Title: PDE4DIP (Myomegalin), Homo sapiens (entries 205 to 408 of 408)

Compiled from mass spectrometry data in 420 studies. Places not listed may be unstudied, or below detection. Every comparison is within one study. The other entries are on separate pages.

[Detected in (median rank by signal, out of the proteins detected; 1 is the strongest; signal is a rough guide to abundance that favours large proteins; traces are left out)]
  low-grade serous ovarian carcinoma cell lines: rank 3500 of 5500 (1 study)
  KM12L4a cells: rank 3600 of 5600 (1 study)
  hepatocytes: rank 3400 of 5100 (1 study)
  HepG2 cells: rank 4300 of 8000 (8 studies, middle half 2000 to 5200)
  liver sinusoidal endothelial cells: rank 4000 of 6800 (1 study)
  Ramos cells: rank 3900 of 6700 (2 studies, 3600 to 4300)
  melanoma: rank 4100 of 7400 (2 studies, 4000 to 4200)
  THP-1 macrophages (Homo sapiens with Vaccinia virus): rank 4100 of 7200 (1 study)
  hippocampal graft (Homo sapiens with Mus musculus): rank 4200 of 7600 (1 study)
  fibroblasts (Homo sapiens with Human betaherpesvirus 5): rank 4000 of 6900 (1 study)
  gingival fibroblasts (Homo sapiens with Human alphaherpesvirus 1): rank 3500 of 5200 (1 study)
  interventricular septum: rank 3600 of 5400 (1 study)
  MFM223 and MDA-MB-231 cells: rank 4100 of 6900 (1 study)
  A549 cells (Homo sapiens with Human adenovirus C serotype 5): rank 3700 of 5600 (1 study)
  colorectal adenoma: rank 3900 of 6300 (2 studies, 3600 to 4200)
  A549 cells (Homo sapiens with Simian adenovirus Y25 with Severe acute respiratory syndrome coronavirus 2): rank 3900 of 6400 (1 study)
  brain: rank 3500 of 5100 (1 study)
  Caco-2 cells (Homo sapiens with Severe acute respiratory syndrome coronavirus 2): rank 3900 of 6300 (2 studies, 3500 to 4300)
  lentoid bodies: rank 4600 of 8700 (1 study)
  esophagus: rank 3800 of 5800 (3 studies, 1800 to 4000)
  iPSC-derived astrocytes: rank 4100 of 6900 (3 studies, 790 to 4500)
  left atrium: rank 3600 of 5300 (1 study)
  SNU-423 cells: rank 4000 of 6600 (1 study)
  ovarian clear cell carcinoma cells: rank 3900 of 6100 (1 study)
  A549-hACE2 cells: rank 4100 of 6700 (1 study)
  bronchial epithelial cells (Homo sapiens with Severe acute respiratory syndrome coronavirus 2): rank 3700 of 5400 (1 study)
  A549 cells: rank 4400 of 7500 (7 studies, 2200 to 5200)
  SNU-C5 cells (Homo sapiens with Escherichia coli): rank 4800 of 9100 (1 study)
  LPS141 cells: rank 4100 of 6600 (1 study)
  colon: rank 3800 of 5600 (2 studies, 3000 to 4600)
  A549-hACE2 cells (Homo sapiens with Severe acute respiratory syndrome coronavirus 2): rank 4200 of 6700 (1 study)
  head and neck squamous cell carcinoma tumor: rank 4900 of 9200 (1 study)
  Calu-3 cells (Homo sapiens with Severe acute respiratory syndrome coronavirus 2): rank 4400 of 7400 (3 studies, 2400 to 4600)
  H460 cells: rank 4200 of 6500 (1 study)
  OECM-1 cells: rank 4200 of 6700 (1 study)
  SNU-C5 cells: rank 4600 of 8000 (1 study)
  MCF10A cells: rank 4400 of 7300 (4 studies, 3800 to 4800)
  induced hepatocytes: rank 4000 of 5900 (1 study)
  H441 cells: rank 4600 of 7700 (2 studies)
  dermal fibroblasts: rank 4300 of 6700 (2 studies, 2900 to 5600)
  COR-L24 cells: rank 4800 of 8500 (1 study)
  exocrine pancreas parenchyma: rank 4000 of 5900 (1 study)
  293T cells: rank 4600 of 7600 (1 study)
  colorectal cancer organoids: rank 4100 of 6200 (1 study)
  HaCaT cells: rank 4800 of 8400 (3 studies, 2300 to 5600)
  A549-ACE2 cells: rank 4200 of 6300 (1 study)
  iPSC-derived midbrain progenitor cells: rank 4300 of 6700 (1 study)
  renal proximal tubular epithelial cells (Homo sapiens with BK polyomavirus): rank 4600 of 7500 (1 study)
  Flp-In 293 cells: rank 4600 of 7700 (1 study)
  H1299 cells: rank 4600 of 7500 (2 studies, 4200 to 5000)
  SW480 cells: rank 4900 of 8500 (3 studies, 4300 to 5100)
  Huh7 cells (Homo sapiens with Severe acute respiratory syndrome coronavirus 2): rank 4600 of 7600 (1 study)
  medulloblastoma: rank 4800 of 8200 (1 study)
  differentiated neural progenitor cells: rank 4100 of 5900 (1 study)
  A549-ACE2 cells (Homo sapiens with Severe acute respiratory syndrome coronavirus 2): rank 4200 of 6300 (1 study)
  PC-3 cells: rank 4300 of 6600 (6 studies, 2300 to 5900)
  293T cells (Homo sapiens with Severe acute respiratory syndrome coronavirus 2): rank 4600 of 7600 (1 study)
  SW620 cells: rank 4700 of 7900 (1 study)
  urothelial cells (Homo sapiens with BK polyomavirus): rank 4600 of 7500 (1 study)
  LX-2 cells: rank 4600 of 7300 (2 studies, 4200 to 5000)
  EBC-1 cells: rank 4500 of 7100 (1 study)
  midbrain organoids: rank 4200 of 6300 (1 study)
  SK-MEL-2 cells: rank 4800 of 8000 (1 study)
  medulloblastoma tumor: rank 4900 of 8300 (1 study)
  Hep3B2.1-7 cells: rank 4300 of 6600 (1 study)
  KCNR cells: rank 5000 of 8700 (1 study)
  iPSC-derived cardiomyocytes: rank 5000 of 8600 (2 studies, 3600 to 6400)
  peripheral blood mononuclear cells: rank 4400 of 6600 (1 study)
  urothelial cells: rank 4700 of 7500 (1 study)
  lymphoma cell lines: rank 5200 of 9100 (1 study)
  renal proximal tubular epithelial cells: rank 4700 of 7500 (1 study)
  gastric cancer cell lines: rank 4700 of 7500 (1 study)
  placenta barrier model: rank 4600 of 7000 (1 study)
  Huh7 cells (Homo sapiens with SARS coronavirus): rank 4400 of 6500 (1 study)
  A673 cells: rank 4300 of 6300 (1 study)
  cancer-associated fibroblasts: rank 4500 of 6700 (2 studies, 4500 to 4600)
  WM239A cells: rank 4700 of 7200 (1 study)
  GAMG cells: rank 4800 of 7400 (1 study)
  NCI-H1975 cells: rank 4900 of 7900 (1 study)
  U2OS cells: rank 5100 of 8300 (4 studies, 4800 to 6000)
  glioma stem cells: rank 4700 of 7000 (1 study)
  colon organoids: rank 4800 of 7400 (1 study)
  cholangiocytes: rank 4900 of 7500 (1 study)
  HT-1080 cells: rank 5200 of 8200 (1 study)
  articular chondrocytes: rank 4900 of 7200 (1 study)
  KYSE-270 cells: rank 5300 of 8300 (1 study)
  MAST109 cells: rank 5500 of 8700 (1 study)
  trophectoderm-like cells: rank 5500 of 8600 (1 study)
  BLM cells: rank 5200 of 7700 (1 study)
  A431 cells: rank 5300 of 8000 (2 studies, 5200 to 5400)
  iPSC-derived macrophages: rank 5700 of 9100 (1 study)
  HEK293 Flp-In cells: rank 5500 of 8400 (1 study)
  NALM-6 cells: rank 5500 of 8100 (1 study)
  SK-MEL-147 cells: rank 5500 of 8000 (1 study)
  T-REx-293 cells: rank 5900 of 8900 (1 study)
  Mast97 cells: rank 6000 of 8700 (1 study)
  NCI-H660 cells: rank 6400 of 9500 (1 study)

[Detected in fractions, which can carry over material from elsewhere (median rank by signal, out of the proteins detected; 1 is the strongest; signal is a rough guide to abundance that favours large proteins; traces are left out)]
  blood, depleted of abundant proteins: rank 72 of 1100 (1 study)
  MRC-5 cells, membranes: rank 100 of 870 (1 study)
  blood plasma, depleted of abundant proteins: rank 200 of 1300 (4 studies, 56 to 310)

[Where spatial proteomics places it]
  cytosol, including cytoskeleton: HCC827 cells, MCF7 cells, NCI-H322 cells, U251 cells
  nucleus (UniProt gives Golgi and cytoplasm): U2OS cells, CFBE41o- cells
  cytosol: NCI-H2009 cells, HEK293 cells

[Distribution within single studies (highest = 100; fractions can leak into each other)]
  pleura cancer cell lines 100, central nervous system cancer cell lines 75, bone cancer cell lines 68, thyroid cancer cells 68, down to autonomic ganglia cancer cell lines 34
  RERF-LC-KJ cells 100, PC-3 cells 9
  SK-BR-3 cells 100, MCF7 cells 85, HCC70 cells 70, LCC2 cells 68, down to HCC1937 cells 44
  MCF7 cells 100, HCC1419 cells 92, HCC38 cells 68, T47D cells 62, down to MDA-MB-157 cells 53
  SUM185PE cells 100, MDA-MB-453 cells 100, MDA-MB-231 cells 64, MDA-MB-468 cells 59, down to BT-549 cells 43
  foreskin fibroblasts 100, induced pluripotent stem cells 35, embryoid bodies 32
  foreskin fibroblasts 100, embryoid bodies 51, embryonic stem cells 48
  TT cells 100, SU.86.86 cells 37, COR-L24 cells 21, KYSE-270 cells 13
  RPE1 cells 100, HEK293T cells 82, U2OS cells 53, HCT116 cells 49
  MCF7 cells 100, SK-MEL-2 cells 64, NCI-H1975 cells 58, A431 cells 48, down to K562 cells 22
  AsPC-1 cells 100, Panc 10.05 cells 86, SW1990 cells 68, HPAC cells 44, down to MIA PaCa-2 cells 15
  fractions of MDA-MB-231 cells: small extracellular vesicles 100, large extracellular vesicles 74, blebbisomes 40

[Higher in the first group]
  human 22Rv1 prostate cancer cells vs human RWPE-1 benign prostate epithelial cells; 22Rv1 prostate cancer cells vs benign RWPE-1 cells, both in MEM: 2.8-fold (n=3)
  surgically resected breast tissue from patients with triple-negative breast cancer; triple-negative breast tumor vs matched adjacent non-tumor tissue: 1.8-fold (n=9)
  human cerebral organoids derived from stem cells; day 70 vs day 0 of differentiation: 2.1-fold (n=4)
  10-week cortical organoids differentiated from human induced pluripotent stem cells vs human induced pluripotent stem cells (UCLiOO017-A-1 line); cortical organoids (IDMA medium) vs undifferentiated iPSCs: 2.5-fold (n=3)
  human neural stem cells differentiated in culture for 14 days vs human neural stem cells in culture; 14 days of differentiation (PBS) vs undifferentiated: 2-fold (n=3)
  patient-derived GNS166 glioma stem cells cultured as adherent neural stem cell cultures; 5 µM FRB56 vs untreated: 1.5-fold (n=4)
  human HEK293T cells; chronic heat stress 39 °C for 4 days vs 37 °C, wild type: 1.5-fold (n=3)
  human HEK293T cells; chronic heat stress 39 °C for 4 days vs 37 °C, Hsp90α knockout: 1.6-fold (n=3)
  human HEK293T cells; MLN4924 vs DMSO in complete medium: 1.9-fold (n=4)
  human HEK293T cells; MLN4924 vs DMSO in cysteine-free medium: 1.6-fold (n=4)
  human HFFF-TERT fibroblasts; MG132 (from 2 h after infection) vs no MG132, in vaccinia virus infection at 12 h: 1.4-fold (n=3)
  human HL-60 acute myeloid leukemia cells; venetoclax-azacitidine resistant subline vs parental: 1.8-fold (n=4)
  human HT-1080 fibrosarcoma cells; elesclomol with CuCl2 vs vehicle (DMSO): 2.5-fold (n=3)
  human HT-1080 fibrosarcoma cells; RSL3 vs vehicle (DMSO): 1.5-fold (n=3)
  human HT-1080 cells; NCGC-6782 (1 µM, 24 h) vs DMSO: 2.3-fold (n=4)
  human HT-1080 cells; PSTK knockout vs wild type, both treated with BSO: 3.6-fold (n=5)
  induced hepatocytes differentiated from human iPSCs in culture vs human induced pluripotent stem cells; induced hepatocytes vs iPSCs, both control: 2.1-fold (n=5)
  human hiPSC-derived Ngn2-induced neurons vs human hiPSCs; Ngn2-induced neurons (18 days) vs hiPSCs: 4.7-fold (n=2)
  H9 human embryonic stem cells differentiating into induced neurons by NGN2 induction; day 1 vs day 0 of neuronal differentiation: 1.3-fold (n=2)
  human iPSC-derived cells carrying doxycycline-inducible NGN2, cultured feeder-free; day 7 of neuronal induction vs undifferentiated iPSCs: 3-fold (n=3)
  human iPSC-derived cells carrying doxycycline-inducible NGN2, cultured feeder-free; day 14 of neuronal induction vs undifferentiated iPSCs: 2.3-fold (n=3)
  human induced pluripotent stem cells differentiated into keratinocytes in culture; day 17 of differentiation vs day 0: 3.2-fold (n=5)
  human KOLF2.1J iPSCs differentiated into neurons in culture; day 7 of neuronal differentiation vs undifferentiated iPSCs: 1.9-fold (n=5)
  human KOLF2.1J iPSCs differentiated into neurons in culture; day 10 of neuronal differentiation vs undifferentiated iPSCs: 3.3-fold (n=5)
  human KOLF2.1J iPSCs differentiated into neurons in culture; day 14 of neuronal differentiation vs undifferentiated iPSCs: 3.5-fold (n=5)
  human KOLF2.1J iPSCs differentiated into neurons in culture; day 21 of neuronal differentiation vs undifferentiated iPSCs: 3.7-fold (n=5)
  human KOLF2.1J iPSCs differentiated into neurons in culture; day 28 of neuronal differentiation vs undifferentiated iPSCs: 2.8-fold (n=5)
  human Ff-I01 iPSCs differentiated into hepatocyte-like cells in 2D culture; day 9 of differentiation vs day 0 iPSCs: 1.4-fold (n=3)
  human Ff-I01 iPSCs differentiated into hepatocyte-like cells in 2D culture; day 11 of differentiation vs day 0 iPSCs: 1.4-fold (n=3)
  human Ff-I01 iPSCs differentiated into hepatocyte-like cells in 2D culture; day 13 of differentiation vs day 0 iPSCs: 1.5-fold (n=3)
  human Ff-I01 iPSCs differentiated into hepatocyte-like cells in 2D culture; day 17 of differentiation vs day 0 iPSCs: 1.8-fold (n=2)
  human Ff-I01 iPSCs differentiated into hepatocyte-like cells in 2D culture; day 21 of differentiation vs day 0 iPSCs: 1.8-fold (n=3)
  human jejunal enteroids derived from adult stem cells; apical-out suspension culture vs Matrigel culture, both in differentiation medium for 6 days: 3.4-fold (n=4)
  human JMSU1 bladder cancer cells; erdafitinib-resistant vs parental: 1.6-fold (n=3)
  human LUHMES cells differentiated towards neurons in culture; day 15 of differentiation vs day 0, wild type: quantified only in WT day 15 (n=3)
  human MCF7 breast cancer cells; long-term estrogen-deprived (LTED) vs parental, both serum-starved and unstimulated: 1.5-fold (n=3)
  human MCF7 breast cancer cells; long-term estrogen-deprived (LTED) cells in their own estrogen-free medium vs parental cells in normal medium: 1.9-fold (n=3)
  in vitro polarized macrophages derived from blood monocytes of healthy donors; M1 polarization (LPS + IFN-gamma) vs M2 polarization (IL-4 + IL-13): 3.3-fold (n=3)
  human NCI-H510 small cell lung cancer cells with doxycycline-inducible ONECUT2; ONECUT2 induction with doxycycline vs uninduced: 1.9-fold (n=4)
  human OCI-Ly8 diffuse large B cell lymphoma cells; DOT1L inhibitor plus EZH2 inhibitor vs DMSO: 4.9-fold (n=4)
  human pancreatic ductal adenocarcinoma cells; JWJ-01-306 (5 days) vs DMSO: 2-fold (n=3)
  human ReNcell neural stem cells differentiated into neurons; day 8 vs day 0 of neuronal induction, 3D culture: 1.4-fold (n=2)
  human ReNcell neural stem cells differentiated into neurons; day 18 vs day 0 of neuronal induction, 3D culture: 1.5-fold (n=2)
  human SH-SY5Y neuroblastoma cells; FT671 vs DMSO, undifferentiated: 7.3-fold (n=3)
  human pluripotent stem cells differentiating into cerebral organoids; 8 days vs 0 min of differentiation: 1.4-fold (n=4)
  human naive pluripotent stem cells differentiated in 2D culture toward trophectoderm; 2% DMSO vs N2B27 medium without DMSO: 1.7-fold

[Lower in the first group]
  human 22Rv1 prostate cancer cells; long-term zinc treatment vs untreated: 2.9-fold (n=3)
  human A375 melanoma cells; CR-1-31-B (10 nM, 36 h) vs DMSO: 2.3-fold (n=4)
  brain organoids derived from human induced pluripotent stem cells; prototypic OROV BeAn infection vs mock: 1.7-fold (n=3)
  10-week cortical organoids differentiated from human induced pluripotent stem cells vs human induced pluripotent stem cells (UCLiOO017-A-1 line); cortical organoids (BrainPhys medium) vs undifferentiated iPSCs: 2.1-fold (n=3)
  esophageal biopsies from humans; Barrett's esophagus vs normal esophagus: 3.1-fold (n=5)
  laser-microdissected epithelial cells from human fallopian tube lesions and high-grade serous carcinoma; STIL vs FOXJ1-negative epithelium: 2.1-fold (n=8)
  human HEK293 wild-type cells; hypoxia (1% O2, 1 week) vs normoxia (21% O2): 1.9-fold (n=3)
  human HEK293T cells; cysteine-free medium vs complete medium (24 h): 1.6-fold (n=4)
  human HFFF-TERT telomerase-immortalised foreskin fibroblasts; MVA infection with cytosine arabinoside (18 h) vs mock-infected: 1.4-fold (n=2)
  H9 human embryonic stem cells differentiating into induced neurons by NGN2 induction; day 4 vs day 0 of neuronal differentiation: 1.4-fold (n=2)
  human induced pluripotent stem cells 201B7 vs human dermal fibroblasts HDF1388 in culture; iPSC 201B7 vs parental dermal fibroblasts: 1.9-fold (n=3)
  human induced pluripotent stem cells differentiated into keratinocytes in culture; passage 0 vs day 17 of differentiation: 1.5-fold (n=5)
  human KOLF2.1J iPSCs differentiated into neurons in culture; day 3 of neuronal differentiation vs undifferentiated iPSCs: 2.8-fold (n=5)
  hSYN1::dTomato-positive cells FACS-sorted from telencephalic organoids grown from human H9 dual reporter stem cells; day 120 vs day 40 in hSYN1::dTomato+ neurons: 1.5-fold (n=3)
  human PaTu-8902 pancreatic cancer cells; 500 nM brequinar (7 days) vs DMSO: 1.3-fold (n=3)
  human SK-N-BE2 neuroblastoma cells expressing Cas9; MPP8 knockout vs non-targeting control: quantified only in NTC control (n=3)
  human SW620 colorectal adenocarcinoma cells vs human SW480 colorectal adenocarcinoma cells; SW620 vs SW480 cells: 1.3-fold (n=3)
  human VL-17A cells (HepG2 derivative overexpressing alcohol dehydrogenase and CYP2E1); 100 mM ethanol for 48 h vs untreated: 1.5-fold (n=5)

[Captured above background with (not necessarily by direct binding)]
  anti-FLAG pull-downs from human HEK293 cells; wild-type PKA C alpha pull-down vs negative control: quantified only in PKA Ca WT (n=2)
  streptavidin pull-downs from human HEK293T cells transiently expressing BirA* fusion proteins; BirA*-LSD1 pull-down vs BirA*-NLS: quantified only in LSD1 bait (n=3)
  human 293T cells expressing APEX2 alone or APEX2-tagged ER exit site components; APEX2-SEC13 vs APEX2 alone, in parental cells: quantified only in PAR SEC13 (n=4)
  centrosome-bait immunoprecipitates from iPSC-derived human neural stem cells (day 15); CDK5RAP2 pull-down vs no-antibody control, DMSO-treated: quantified only in CDK5RAP2 DMSO (n=4)
  centrosome-bait immunoprecipitates from iPSC-derived human neural stem cells (day 15); CDK5RAP2 pull-down vs no-antibody control, both nocodazole-treated: quantified only in CDK5RAP2 nocodazole (n=4)
  centrosome-bait immunoprecipitates from iPSC-derived human neurons (day 40); CDK5RAP2 pull-down vs no-antibody control: quantified only in CDK5RAP2 (n=4)
  streptavidin pull-downs of biotinylated proteins from human RPE1 cells stably expressing mCherry-p62; miniTurbo-mCherry-p62 proximity labelling vs mCherry-p62 without miniTurbo: 2-fold (n=4)

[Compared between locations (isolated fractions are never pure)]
  Homo sapiens CD4+ T cells; nucleus vs cytosol, resting cells: 2.6-fold lower (n=3)
  Homo sapiens CD4+ T cells; membrane/organelle fraction vs cytosol, resting cells: 2.2-fold lower (n=3)
  laser-microdissected epithelial cells from human fallopian tube lesions and high-grade serous carcinoma; FOXJ1-positive vs FOXJ1-negative epithelium: 2.3-fold higher (n=25)
  Homo sapiens; fibroblasts vs iPSCs: 2.4-fold higher (n=3)
  Homo sapiens; foreskin fibroblasts vs H9 embryonic stem cells: 2.1-fold higher (n=3)
  Homo sapiens; foreskin fibroblasts vs HS980 embryonic stem cells: 1.5-fold higher (n=3)

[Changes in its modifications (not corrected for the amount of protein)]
  S1277 phosphorylation (A0A087WVF8): human RPE-1 retinal pigment epithelial cells; DYRK1A(WT)-SFB overexpression vs parental: 1.5-fold higher (n=4)
  S1277 phosphorylation (A0A087WVF8): human RPE-1 retinal pigment epithelial cells; kinase-dead DYRK1A(K188R)-SFB vs wild-type DYRK1A-SFB overexpression: 1.5-fold lower (n=4)
  S1321 phosphorylation (Q5VU43): human RPE1 epithelial cells; DYRK1B-SFB overexpression (doxycycline, 36 h) vs DYRK1B control line: 2.4-fold higher (n=2)
  S1383 phosphorylation (Q5VU43): human cardiac myocytes (HCM) in culture; 10% serum (10 min) vs untreated: 2.1-fold higher (n=4)
  S2154 phosphorylation (Q5VU43): human cardiac myocytes (HCM) in culture; 10% serum (10 min) vs untreated: 45-fold higher (n=4)
  S740 phosphorylation (Q5VU43): human BT-474 cells; 10% serum (10 min) vs untreated: 2.3-fold lower (n=4)
  S740 phosphorylation (Q5VU43): human PANC-1 pancreatic carcinoma cells; vvDD-IL2 vaccinia virus infection vs mock: 1.3-fold lower (n=4)
  S806 phosphorylation (A0A087WVF8): human RPE-1 retinal pigment epithelial cells; kinase-dead DYRK1A(K188R)-SFB vs wild-type DYRK1A-SFB overexpression: 1.6-fold higher (n=4)
  S992 phosphorylation (Q5VU43): human cardiac myocytes (HCM) in culture; 10% serum (10 min) vs untreated: 1.8-fold higher (n=4)
  T2343 phosphorylation (Q5VU43): human HaCaT cells; 10% serum (10 min) vs untreated: 3-fold higher (n=4)
  T704 phosphorylation (Q5VU43): human cardiac myocytes (HCM) in culture; 10% serum (10 min) vs untreated: 1.6-fold higher (n=4)
  T741 phosphorylation (Q5VU43): human DLD-1 cells; 10% serum (10 min) vs untreated: 3.3-fold lower (n=4)